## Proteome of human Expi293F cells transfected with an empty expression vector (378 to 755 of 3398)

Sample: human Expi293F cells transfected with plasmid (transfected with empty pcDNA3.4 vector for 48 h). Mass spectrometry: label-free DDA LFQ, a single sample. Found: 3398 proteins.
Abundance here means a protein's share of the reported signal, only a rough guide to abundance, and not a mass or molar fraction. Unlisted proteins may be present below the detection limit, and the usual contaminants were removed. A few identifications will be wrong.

| Rank | Symbol | Accession | Amount (%) |
| --- | --- | --- | --- |
| 378 | PSMD3 | O43242 | 0.057 |
| 379 | PABPC4 | Q13310 | 0.057 |
| 380 | RPL27A | P46776 | 0.057 |
| 381 | EIF2S1 | P05198 | 0.056 |
| 382 | TPT1 | P13693 | 0.056 |
| 383 | SRSF2 | Q01130 | 0.056 |
| 384 | RPS7 | P62081 | 0.056 |
| 385 | CACYBP | Q9HB71 | 0.056 |
| 386 | CAPZB | P47756 | 0.056 |
| 387 | VARS1 | P26640 | 0.055 |
| 388 | RHOA | P61586 | 0.055 |
| 389 | EIF5B | O60841 | 0.055 |
| 390 | RBM14 | Q96PK6 | 0.055 |
| 391 | RPL36 | Q9Y3U8 | 0.055 |
| 392 | HSPA4L | O95757 | 0.055 |
| 393 | KPNA2 | P52292 | 0.055 |
| 394 | RPS17 | P08708 | 0.055 |
| 395 | QARS1 | P47897 | 0.055 |
| 396 | ACO2 | Q99798 | 0.055 |
| 397 | THRAP3 | Q9Y2W1 | 0.055 |
| 398 | PSMD6 | Q15008 | 0.054 |
| 399 | NACA | Q13765 | 0.054 |
| 400 | HINT1 | P49773 | 0.054 |
| 401 | SNRNP70 | P08621 | 0.054 |
| 402 | GOLGB1 | Q14789 | 0.054 |
| 403 | PSMA7 | O14818 | 0.054 |
| 404 | PSMC2 | P35998 | 0.054 |
| 405 | COX4I1 | P13073 | 0.053 |
| 406 | MDC1 | Q14676 | 0.053 |
| 407 | CDK1 | P06493 | 0.053 |
| 408 | STMN1 | P16949 | 0.053 |
| 409 | RPS26/RPS26P11 | P62854 | 0.053 |
| 410 | PDCD5 | O14737 | 0.053 |
| 411 | SF3A3 | Q12874 | 0.053 |
| 412 | DDX1 | Q92499 | 0.053 |
| 413 | EEF1B2 | P24534 | 0.053 |
| 414 | PSMC3 | P17980 | 0.053 |
| 415 | GSTO1 | P78417 | 0.052 |
| 416 | RPS15A | P62244 | 0.052 |
| 417 | VDAC2 | P45880 | 0.052 |
| 418 | YWHAB | P31946 | 0.052 |
| 419 | LAP3 | P28838 | 0.052 |
| 420 | CDC37 | Q16543 | 0.052 |
| 421 | RPL35A | P18077 | 0.052 |
| 422 | RPS10/RPS10P5 | P46783 | 0.052 |
| 423 | RPL24 | P83731 | 0.052 |
| 424 | SLC25A5 | P05141 | 0.052 |
| 425 | SCP2 | P22307 | 0.051 |
| 426 | CAPZA1 | P52907 | 0.051 |
| 427 | ADAR | P55265 | 0.051 |
| 428 | YWHAQ | P27348 | 0.051 |
| 429 | MYL12A/MYL12B/MYL9 | P19105 | 0.051 |
| 430 | RSL1D1 | O76021 | 0.05 |
| 431 | RANBP1 | P43487 | 0.05 |
| 432 | CAP1 | Q01518 | 0.05 |
| 433 | PPM1G | O15355 | 0.05 |
| 434 | PSMC1 | P62191 | 0.05 |
| 435 | GARS1 | P41250 | 0.05 |
| 436 | CDV3 | Q9UKY7 | 0.05 |
| 437 | RPN2 | P04844 | 0.05 |
| 438 | CBR1 | P16152 | 0.049 |
| 439 | GLUD1/GLUD2 | P00367 | 0.049 |
| 440 | G3BP2 | Q9UN86 | 0.049 |
| 441 | MAP4 | P27816 | 0.049 |
| 442 | PRPS1 | P60891 | 0.049 |
| 443 | ANP32E | Q9BTT0 | 0.049 |
| 444 | PSMC5 | P62195 | 0.049 |
| 445 | SEPTIN2 | Q15019 | 0.049 |
| 446 | DEK | P35659 | 0.049 |
| 447 | PDHB | P11177 | 0.048 |
| 448 | NOLC1 | Q14978 | 0.048 |
| 449 | UBE2L3 | P68036 | 0.048 |
| 450 | ACTN1 | P12814 | 0.048 |
| 451 | YWHAH | Q04917 | 0.048 |
| 452 | EIF3F | O00303 | 0.048 |
| 453 | SRRT | Q9BXP5 | 0.048 |
| 454 | H2BC21/H2BC3/H2BC17/… | Q16778 | 0.048 |
| 455 | RPS16 | P62249 | 0.047 |
| 456 | TBCA | O75347 | 0.047 |
| 457 | FSCN1 | Q16658 | 0.047 |
| 458 | TARS1 | P26639 | 0.047 |
| 459 | UBE2N/UBE2NL | P61088 | 0.047 |
| 460 | EIF3E | P60228 | 0.047 |
| 461 | DDT/DDTL | P30046 | 0.047 |
| 462 | ENAH | Q8N8S7 | 0.047 |
| 463 | YWHAG | P61981 | 0.047 |
| 464 | LONP1 | P36776 | 0.047 |
| 465 | EIF4B | P23588 | 0.047 |
| 466 | RPS29 | P62273 | 0.047 |
| 467 | ECHS1 | P30084 | 0.046 |
| 468 | BSG | P35613 | 0.046 |
| 469 | LTA4H | P09960 | 0.046 |
| 470 | RAB11B | Q15907 | 0.046 |
| 471 | SNRPD2 | P62316 | 0.046 |
| 472 | DHX15 | O43143 | 0.046 |
| 473 | IDH3A | P50213 | 0.046 |
| 474 | SAE1 | Q9UBE0 | 0.046 |
| 475 | NOP56 | O00567 | 0.045 |
| 476 | MDN1 | Q9NU22 | 0.045 |
| 477 | LRRC47 | Q8N1G4 | 0.045 |
| 478 | DDX46 | Q7L014 | 0.045 |
| 479 | CAPRIN1 | Q14444 | 0.045 |
| 480 | FMC1/LUC7L2 | Q96HJ9 | 0.045 |
| 481 | HSD17B10 | Q99714 | 0.045 |
| 482 | DDB1 | Q16531 | 0.044 |
| 483 | APRT | P07741 | 0.044 |
| 484 | TOP1 | P11387 | 0.044 |
| 485 | RPL35 | P42766 | 0.044 |
| 486 | RRBP1 | Q9P2E9 | 0.044 |
| 487 | SET | Q01105 | 0.044 |
| 488 | PRDX3 | P30048 | 0.044 |
| 489 | CTNNA1 | P35221 | 0.043 |
| 490 | ASNS | P08243 | 0.043 |
| 491 | EPB41L2 | O43491 | 0.043 |
| 492 | NAT10 | Q9H0A0 | 0.043 |
| 493 | PUF60 | Q9UHX1 | 0.043 |
| 494 | RCN2 | Q14257 | 0.043 |
| 495 | COX6C | P09669 | 0.043 |
| 496 | NSUN2 | Q08J23 | 0.043 |
| 497 | SF1 | Q15637 | 0.043 |
| 498 | HNRNPDL | O14979 | 0.043 |
| 499 | SLC25A3 | Q00325 | 0.043 |
| 500 | IPO7 | O95373 | 0.043 |
| 501 | MAPRE1 | Q15691 | 0.043 |
| 502 | RAB1A | P62820 | 0.043 |
| 503 | RPLP1 | P05386 | 0.043 |
| 504 | EIF3I | Q13347 | 0.043 |
| 505 | PSMD7 | P51665 | 0.043 |
| 506 | ATP5PO | P48047 | 0.043 |
| 507 | EIF2S2 | P20042 | 0.043 |
| 508 | PFAS | O15067 | 0.043 |
| 509 | RPL9 | P32969 | 0.042 |
| 510 | PSMB1 | P20618 | 0.042 |
| 511 | TMED10 | P49755 | 0.042 |
| 512 | API5 | Q9BZZ5 | 0.042 |
| 513 | RPA2 | P15927 | 0.042 |
| 514 | SMARCA5 | O60264 | 0.042 |
| 515 | UCHL3 | P15374 | 0.042 |
| 516 | BCLAF1 | Q9NYF8 | 0.042 |
| 517 | FKBP10 | Q96AY3 | 0.042 |
| 518 | VAPA | Q9P0L0 | 0.042 |
| 519 | VAT1 | Q99536 | 0.042 |
| 520 | SDHA | P31040 | 0.042 |
| 521 | UBE2M | P61081 | 0.041 |
| 522 | HMOX1 | P09601 | 0.041 |
| 523 | NSFL1C | Q9UNZ2 | 0.041 |
| 524 | SYAP1 | Q96A49 | 0.041 |
| 525 | DDX47 | Q9H0S4 | 0.041 |
| 526 | FABP5 | Q01469 | 0.041 |
| 527 | PRPF19 | Q9UMS4 | 0.041 |
| 528 | PSIP1 | O75475 | 0.041 |
| 529 | SMC1A | Q14683 | 0.041 |
| 530 | APEX1 | P27695 | 0.041 |
| 531 | HSPH1 | Q92598 | 0.041 |
| 532 | NUDT21 | O43809 | 0.041 |
| 533 | NDUFS1 | P28331 | 0.04 |
| 534 | NOP58 | Q9Y2X3 | 0.04 |
| 535 | CYB5B | O43169 | 0.04 |
| 536 | TOMM22 | Q9NS69 | 0.04 |
| 537 | RCC2 | Q9P258 | 0.04 |
| 538 | TALDO1 | P37837 | 0.04 |
| 539 | UBA2 | Q9UBT2 | 0.04 |
| 540 | CDC5L | Q99459 | 0.04 |
| 541 | PSMD13 | Q9UNM6 | 0.04 |
| 542 | FARSB | Q9NSD9 | 0.04 |
| 543 | HARS1 | P12081 | 0.04 |
| 544 | FDPS | P14324 | 0.04 |
| 545 | EIF2S3/EIF2S3B | P41091 | 0.04 |
| 546 | SMC3 | Q9UQE7 | 0.039 |
| 547 | FARSA | Q9Y285 | 0.039 |
| 548 | RTRAF | Q9Y224 | 0.039 |
| 549 | ALDH7A1 | P49419 | 0.039 |
| 550 | NUTF2 | P61970 | 0.039 |
| 551 | DIAPH1 | O60610 | 0.039 |
| 552 | AIFM1 | O95831 | 0.039 |
| 553 | PRMT5 | O14744 | 0.039 |
| 554 | TRA2B | P62995 | 0.039 |
| 555 | NES | P48681 | 0.038 |
| 556 | PFDN2 | Q9UHV9 | 0.038 |
| 557 | PDLIM1 | O00151 | 0.038 |
| 558 | SMC2 | O95347 | 0.038 |
| 559 | HADHA | P40939 | 0.038 |
| 560 | SRM | P19623 | 0.038 |
| 561 | HUWE1 | Q7Z6Z7 | 0.038 |
| 562 | HSD17B4 | P51659 | 0.038 |
| 563 | U2SURP | O15042 | 0.038 |
| 564 | SRSF3 | P84103 | 0.038 |
| 565 | MACROH2A1 | O75367 | 0.037 |
| 566 | RBBP4 | Q09028 | 0.037 |
| 567 | SOD2 | P04179 | 0.037 |
| 568 | SMC4 | Q9NTJ3 | 0.037 |
| 569 | HK1 | P19367 | 0.037 |
| 570 | EMD | P50402 | 0.037 |
| 571 | DCUN1D5 | Q9BTE7 | 0.037 |
| 572 | SNRPA1 | P09661 | 0.037 |
| 573 | GTF2I | P78347 | 0.037 |
| 574 | DDX18 | Q9NVP1 | 0.037 |
| 575 | UBQLN1 | Q9UMX0 | 0.037 |
| 576 | U2AF2 | P26368 | 0.037 |
| 577 | NUP205 | Q92621 | 0.037 |
| 578 | PMPCA | Q10713 | 0.037 |
| 579 | RPL27 | P61353 | 0.036 |
| 580 | USO1 | O60763 | 0.036 |
| 581 | RBM4 | Q9BWF3 | 0.036 |
| 582 | WARS1 | P23381 | 0.036 |
| 583 | IPO4 | Q8TEX9 | 0.036 |
| 584 | RAB10 | P61026 | 0.036 |
| 585 | GRPEL1 | Q9HAV7 | 0.036 |
| 586 | SARS1 | P49591 | 0.036 |
| 587 | WDR1 | O75083 | 0.036 |
| 588 | COX5B | P10606 | 0.035 |
| 589 | PDCD11 | Q14690 | 0.035 |
| 590 | HP1BP3 | Q5SSJ5 | 0.035 |
| 591 | EIF4G2 | P78344 | 0.035 |
| 592 | CALD1 | Q05682 | 0.035 |
| 593 | SLC16A1 | P53985 | 0.035 |
| 594 | RBM8A | Q9Y5S9 | 0.035 |
| 595 | SRSF6 | Q13247 | 0.035 |
| 596 | USP5 | P45974 | 0.035 |
| 597 | RADX | Q6NSI4 | 0.035 |
| 598 | HADH | Q16836 | 0.035 |
| 599 | CSDE1 | O75534 | 0.035 |
| 600 | PSMA6 | P60900 | 0.035 |
| 601 | ACIN1 | Q9UKV3 | 0.035 |
| 602 | SFXN1 | Q9H9B4 | 0.035 |
| 603 | OAT | P04181 | 0.035 |
| 604 | TIMM44 | O43615 | 0.035 |
| 605 | TIMM13 | Q9Y5L4 | 0.035 |
| 606 | ESYT1 | Q9BSJ8 | 0.034 |
| 607 | PSMD4 | P55036 | 0.034 |
| 608 | DUT | P33316 | 0.034 |
| 609 | CSNK2A1/CSNK2A3 | P68400 | 0.034 |
| 610 | RPL29 | P47914 | 0.034 |
| 611 | DCTN2 | Q13561 | 0.034 |
| 612 | GTPBP4 | Q9BZE4 | 0.034 |
| 613 | COPS4 | Q9BT78 | 0.034 |
| 614 | TBCB | Q99426 | 0.034 |
| 615 | AGK | Q53H12 | 0.034 |
| 616 | ATP6V1A | P38606 | 0.034 |
| 617 | RPL14 | P50914 | 0.034 |
| 618 | NAMPT | P43490 | 0.034 |
| 619 | MMUT | P22033 | 0.034 |
| 620 | PGRMC1 | O00264 | 0.034 |
| 621 | EIF3G | O75821 | 0.034 |
| 622 | MAP1B | P46821 | 0.033 |
| 623 | AKR1B1 | P15121 | 0.033 |
| 624 | SLC3A2 | P08195 | 0.033 |
| 625 | ADSL | P30566 | 0.033 |
| 626 | FAU | P62861 | 0.033 |
| 627 | ANXA11 | P50995 | 0.033 |
| 628 | MAT2A | P31153 | 0.033 |
| 629 | PFDN5 | Q99471 | 0.033 |
| 630 | SEC22B | O75396 | 0.033 |
| 631 | TFAM | Q00059 | 0.033 |
| 632 | TTLL12 | Q14166 | 0.033 |
| 633 | NEDD8 | Q15843 | 0.033 |
| 634 | NUP210 | Q8TEM1 | 0.033 |
| 635 | COPB2 | P35606 | 0.033 |
| 636 | NDRG1 | Q92597 | 0.033 |
| 637 | DLAT | P10515 | 0.033 |
| 638 | DNAJA1 | P31689 | 0.033 |
| 639 | HDGF | P51858 | 0.033 |
| 640 | SON | P18583 | 0.033 |
| 641 | HMGN3 | Q15651 | 0.033 |
| 642 | GLOD4 | Q9HC38 | 0.032 |
| 643 | BRIX1 | Q8TDN6 | 0.032 |
| 644 | PNP | P00491 | 0.032 |
| 645 | AIMP1 | Q12904 | 0.032 |
| 646 | PSMB5 | P28074 | 0.032 |
| 647 | NUP155 | O75694 | 0.032 |
| 648 | GSPT1/GSPT2 | P15170 | 0.032 |
| 649 | BOLA2 | Q9H3K6 | 0.032 |
| 650 | RAB5C | P51148 | 0.032 |
| 651 | HNRNPUL1 | Q9BUJ2 | 0.032 |
| 652 | VPS35 | Q96QK1 | 0.032 |
| 653 | PSME3 | P61289 | 0.031 |
| 654 | CLIC1 | O00299 | 0.031 |
| 655 | SKP1 | P63208 | 0.031 |
| 656 | AFDN | P55196 | 0.031 |
| 657 | FTH1 | P02794 | 0.031 |
| 658 | CNN3 | Q15417 | 0.031 |
| 659 | OLA1 | Q9NTK5 | 0.031 |
| 660 | DIS3 | Q9Y2L1 | 0.031 |
| 661 | EDF1 | O60869 | 0.031 |
| 662 | EIF3D | O15371 | 0.031 |
| 663 | BLMH | Q13867 | 0.031 |
| 664 | RCN1 | Q15293 | 0.031 |
| 665 | KARS1 | Q15046 | 0.03 |
| 666 | GSTK1 | Q9Y2Q3 | 0.03 |
| 667 | TXNRD1 | Q16881 | 0.03 |
| 668 | ETF1 | P62495 | 0.03 |
| 669 | DSP | P15924 | 0.03 |
| 670 | RBM25 | P49756 | 0.03 |
| 671 | MKI67 | P46013 | 0.03 |
| 672 | RPA1 | P27694 | 0.03 |
| 673 | DNAJC7 | Q99615 | 0.03 |
| 674 | MTHFD1L | Q6UB35 | 0.03 |
| 675 | ACTR3 | P61158 | 0.03 |
| 676 | CPOX | P36551 | 0.03 |
| 677 | COPG1 | Q9Y678 | 0.03 |
| 678 | CDC42 | P60953 | 0.03 |
| 679 | PITRM1 | Q5JRX3 | 0.03 |
| 680 | OTUB1 | Q96FW1 | 0.03 |
| 681 | AP2B1 | P63010 | 0.03 |
| 682 | COX5A | P20674 | 0.03 |
| 683 | ATP5PD | O75947 | 0.03 |
| 684 | CMPK1 | P30085 | 0.03 |
| 685 | LMAN2 | Q12907 | 0.03 |
| 686 | PSMD12 | O00232 | 0.03 |
| 687 | GATD3 | P0DPI2 | 0.029 |
| 688 | RPS27 | P42677 | 0.029 |
| 689 | CHMP4B | Q9H444 | 0.029 |
| 690 | AKAP12 | Q02952 | 0.029 |
| 691 | SRP54 | P61011 | 0.029 |
| 692 | IGF2BP3 | O00425 | 0.029 |
| 693 | DFFA | O00273 | 0.029 |
| 694 | COPS2 | P61201 | 0.029 |
| 695 | USP9X | Q93008 | 0.029 |
| 696 | SARNP | P82979 | 0.029 |
| 697 | MSH6 | P52701 | 0.029 |
| 698 | TSN | Q15631 | 0.029 |
| 699 | LBR | Q14739 | 0.029 |
| 700 | PSMA2 | P25787 | 0.029 |
| 701 | ACTR2 | P61160 | 0.029 |
| 702 | NAA10 | P41227 | 0.029 |
| 703 | DHX30 | Q7L2E3 | 0.029 |
| 704 | RPS15 | P62841 | 0.029 |
| 705 | ATP5F1D | P30049 | 0.029 |
| 706 | PIN4 | Q9Y237 | 0.029 |
| 707 | PDHA1 | P08559 | 0.029 |
| 708 | SLC35F3 | Q8IY50 | 0.029 |
| 709 | MOGS | Q13724 | 0.029 |
| 710 | EWSR1 | Q01844 | 0.029 |
| 711 | SRI | P30626 | 0.029 |
| 712 | RTN4 | Q9NQC3 | 0.029 |
| 713 | ADSS2 | P30520 | 0.028 |
| 714 | GLRX3 | O76003 | 0.028 |
| 715 | IDH1 | O75874 | 0.028 |
| 716 | IARS2 | Q9NSE4 | 0.028 |
| 717 | HDAC2 | Q92769 | 0.028 |
| 718 | PSAT1 | Q9Y617 | 0.028 |
| 719 | STOML2 | Q9UJZ1 | 0.028 |
| 720 | EIF4H | Q15056 | 0.028 |
| 721 | TNPO1 | Q92973 | 0.028 |
| 722 | RPL38 | P63173 | 0.028 |
| 723 | FEN1 | P39748 | 0.028 |
| 724 | CTNND1 | O60716 | 0.028 |
| 725 | XPO5 | Q9HAV4 | 0.028 |
| 726 | PSMD10 | O75832 | 0.028 |
| 727 | PSMB4 | P28070 | 0.028 |
| 728 | EEA1 | Q15075 | 0.028 |
| 729 | RBM39 | Q14498 | 0.028 |
| 730 | EIF1AX/EIF1AY | P47813 | 0.028 |
| 731 | PGM1 | P36871 | 0.028 |
| 732 | MYO6 | Q9UM54 | 0.028 |
| 733 | NSF | P46459 | 0.027 |
| 734 | ADH5 | P11766 | 0.027 |
| 735 | PMPCB | O75439 | 0.027 |
| 736 | FXR1 | P51114 | 0.027 |
| 737 | ALDH9A1 | P49189 | 0.027 |
| 738 | DNAJC8 | O75937 | 0.027 |
| 739 | NOP2 | P46087 | 0.027 |
| 740 | SEC31A | O94979 | 0.027 |
| 741 | DDOST | P39656 | 0.027 |
| 742 | ABCF2 | Q9UG63 | 0.027 |
| 743 | FKBP1A | P62942 | 0.027 |
| 744 | AK4 | P27144 | 0.027 |
| 745 | ABCE1 | P61221 | 0.027 |
| 746 | PFKP | Q01813 | 0.027 |
| 747 | MANF | P55145 | 0.027 |
| 748 | CPNE3 | O75131 | 0.027 |
| 749 | FUBP3 | Q96I24 | 0.027 |
| 750 | EIF3H | O15372 | 0.027 |
| 751 | CSNK2B | P67870 | 0.027 |
| 752 | ATXN2L | Q8WWM7 | 0.027 |
| 753 | DNM1L | O00429 | 0.027 |
| 754 | TXLNA | P40222 | 0.027 |
| 755 | PRRC2A | P48634 | 0.026 |